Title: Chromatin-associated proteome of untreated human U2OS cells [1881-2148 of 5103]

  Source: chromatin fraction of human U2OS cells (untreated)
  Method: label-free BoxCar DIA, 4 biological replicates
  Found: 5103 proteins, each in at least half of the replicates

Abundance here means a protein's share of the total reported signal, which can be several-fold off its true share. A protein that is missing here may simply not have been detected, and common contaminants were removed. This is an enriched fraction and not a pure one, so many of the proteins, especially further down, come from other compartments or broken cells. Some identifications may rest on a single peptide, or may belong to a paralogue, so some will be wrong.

CD163: 45 ppm; KIF20B: 45 ppm; ATP1B3: 45 ppm; RUNX1: 45 ppm; NSUN5: 45 ppm; IKBIP: 45 ppm; UIMC1: 45 ppm; IDH3B: 45 ppm; RAB5C: 45 ppm; TRIM3: 45 ppm, seen in 3 of 4; PSMD12: 45 ppm; ERCC6: 45 ppm; AGO2: 44 ppm; ZFC3H1: 44 ppm; DHX40: 44 ppm; POLR3B: 44 ppm; KIF18B: 44 ppm; HACD3: 44 ppm; KRR1: 44 ppm; TNS1: 44 ppm; ACSL4: 44 ppm; PSMD7: 44 ppm; MRPL47: 44 ppm.
DLG4/DLG1: 44 ppm; TMED9: 44 ppm; NAA40: 44 ppm; HERC2: 44 ppm; DTNB/DTNA: 44 ppm; MRPL13: 44 ppm; CENPL: 44 ppm; ANAPC5: 44 ppm; ARL6IP1: 44 ppm; CISD2: 44 ppm; ERCC4: 44 ppm; YJU2: 44 ppm; NDUFC2: 44 ppm; RAB2A/RAB2B: 44 ppm; AEN: 44 ppm; DHX29: 44 ppm; COIL: 44 ppm; UQCC2: 43 ppm; NCLN: 43 ppm; RCC1L: 43 ppm; BCKDK: 43 ppm; GNL2: 43 ppm; NDUFA8: 43 ppm.
LPP: 43 ppm; HBS1L: 43 ppm; SIN3B: 43 ppm; DROSHA: 43 ppm; GPD2: 43 ppm; ATP5PD: 43 ppm; MRPL57: 43 ppm; CLASRP: 43 ppm; CUL3: 43 ppm; STT3A/STT3B: 43 ppm; RSBN1: 43 ppm; CSNK1G2/CSNK1G1/CSNK1G3: 43 ppm; RHOT2: 43 ppm; GIPC1: 43 ppm; PARP2: 43 ppm; LGALS3: 43 ppm; ATP5ME: 43 ppm; SLC25A13: 43 ppm; STK10: 43 ppm; SUPV3L1: 43 ppm; NDUFB11: 43 ppm; GEMIN4: 42 ppm; TMEM97: 42 ppm.
GOLGA3: 42 ppm; CARS1: 42 ppm; NAA25: 42 ppm; DCTN1: 42 ppm; SDHA: 42 ppm; CASC3: 42 ppm, seen in 3 of 4; GPC4: 42 ppm; MED12: 42 ppm; BCORL1: 42 ppm; MAP7D1: 42 ppm; DEDD: 42 ppm; TMED10: 42 ppm; HS2ST1: 42 ppm; MAF: 42 ppm, seen in 2 of 4; MEAF6: 42 ppm; SKIC8: 42 ppm; NSF/SMARCE1: 42 ppm; PRDX4: 42 ppm; CNP: 42 ppm; RSL24D1: 42 ppm; GOLIM4: 42 ppm; ITCH: 42 ppm; FDFT1: 42 ppm.
PDCD2L: 42 ppm; MT-CO2: 42 ppm; TADA2B: 42 ppm; CAAP1: 42 ppm; SRPRA: 42 ppm; AGRN: 42 ppm; NOLC1: 42 ppm; ALDH3A2: 41 ppm; PTP4A2/PTP4A1: 41 ppm; PTPRG: 41 ppm; MGST2: 41 ppm; UBA1: 41 ppm; MRPS31: 41 ppm; POLG2: 41 ppm; TMOD3: 41 ppm; NBN: 41 ppm; HSDL2: 41 ppm; RRP1: 41 ppm; KEAP1: 41 ppm; ARF5: 41 ppm; MTCH1: 41 ppm; SCYL1: 41 ppm; PSMA6: 41 ppm.
ZNF768: 41 ppm; SPC25: 41 ppm; CLUH: 41 ppm; EXOC2: 41 ppm; ASCC3: 41 ppm; CIZ1: 41 ppm; SHPRH: 41 ppm; FBXL6: 41 ppm; ROCK1: 41 ppm; KIF16B: 41 ppm, seen in 3 of 4; NIPAL4: 41 ppm; MRPS33: 41 ppm; VPS72: 41 ppm; CCDC51: 41 ppm; ELOC: 41 ppm; BMI1: 40 ppm; ALDH6A1: 40 ppm; KAT2A/KAT2B: 40 ppm; TOP3A: 40 ppm; ABRAXAS1: 40 ppm; PHF1: 40 ppm; CDC42BPB: 40 ppm; PTGES2: 40 ppm.
PIEZO2: 40 ppm; UQCC1: 40 ppm; SCAI: 40 ppm; CENPK: 40 ppm; ATP6V0D1: 40 ppm; COPS4: 40 ppm; NECAP1: 40 ppm; PPP1R13L: 40 ppm; PRIM2: 40 ppm; CEMIP2: 40 ppm; PPAN: 40 ppm; ZNF451: 40 ppm; TST: 40 ppm; SLC25A12/SLC25A13: 40 ppm; INTS9: 40 ppm; GNAI1: 39 ppm; COL3A1: 39 ppm; RAD18: 39 ppm; NR2C2: 39 ppm; PNKP: 39 ppm; NR2F2: 39 ppm; INTS14: 39 ppm; TMCO1: 39 ppm.
FECH: 39 ppm; ING4: 39 ppm; MAGED2: 39 ppm; RAI14: 39 ppm; ING2: 39 ppm; TFCP2: 39 ppm; POLRMT: 39 ppm; ACAD9: 39 ppm; NDUFB6: 39 ppm; UTP14A: 39 ppm; NUP58: 39 ppm; MAGEA1/MAGEA4: 39 ppm; TSPYL5: 39 ppm; PSMD14: 39 ppm; DLG5: 39 ppm; PLXNA1: 39 ppm; HELLS: 39 ppm; ACOT1: 39 ppm; SUN1: 39 ppm; ANAPC2: 39 ppm; TRIO: 39 ppm; NSD1: 39 ppm; FARSA: 38 ppm.
CDCA2: 38 ppm; CORO1A/CORO1C: 38 ppm; RFLNB: 38 ppm; PI4KA: 38 ppm; ATP5F1C: 38 ppm; MTHFD2: 38 ppm; MIEF1: 38 ppm; SEC24A/SEC24B: 38 ppm; CLASP1: 38 ppm; KMT5C: 38 ppm; ZNF644: 38 ppm; IQGAP3: 38 ppm; ARHGAP5: 38 ppm; ZZZ3: 38 ppm; ALYREF: 38 ppm; FYTTD1: 38 ppm; PUM2: 38 ppm; HAUS6: 38 ppm; KMT2B: 38 ppm; SNRPA: 38 ppm; SLC16A1: 38 ppm; RAVER1: 38 ppm; QKI: 38 ppm.
PSMD11: 38 ppm; PGRMC1: 38 ppm; EARS2: 38 ppm; KAT8: 38 ppm; PPP3CA: 38 ppm; MMS22L: 38 ppm; KLHL7: 38 ppm; YWHAH: 38 ppm; GINS3: 38 ppm; SEC63: 38 ppm; CENPH: 38 ppm; EVA1A: 37 ppm, seen in 3 of 4; UQCRB: 37 ppm; GGH: 37 ppm; FOXRED1: 37 ppm; SLC7A5: 37 ppm; MED1: 37 ppm; MRPL24: 37 ppm; SIPA1L3: 37 ppm; MICALL1: 37 ppm; ARHGEF18: 37 ppm; RMI1: 37 ppm; WDR48: 37 ppm.
PICALM: 37 ppm; APOOL: 37 ppm; MAGEB2: 37 ppm; PLCD3: 37 ppm; PURB: 37 ppm; SNX18: 37 ppm; EIF4A2: 37 ppm; DPM1: 37 ppm; ZFX: 37 ppm; VPS45: 37 ppm; ZFYVE26: 37 ppm; SNX2/SNX1: 37 ppm; TFB2M: 37 ppm; MAD2L1BP: 36 ppm; TGFB2: 36 ppm; RBMS2: 36 ppm; NCAPG2: 36 ppm; STAT1: 36 ppm; UGGT1: 36 ppm; BRMS1L: 36 ppm; TRIP6: 36 ppm; RECQL4: 36 ppm; DNAJC11: 36 ppm.
NOP10: 36 ppm; NDUFB4: 36 ppm; WAPL: 36 ppm; NR2F6/NR2F2: 36 ppm; RPL29: 36 ppm; KAT6B/KAT6A: 36 ppm; ACTR5: 36 ppm; BCKDHA: 36 ppm; MRM3: 36 ppm; EXOC8: 36 ppm; CUL2: 36 ppm; NCAPD3: 36 ppm; SCFD1: 36 ppm; MAU2: 36 ppm; CIR1: 36 ppm.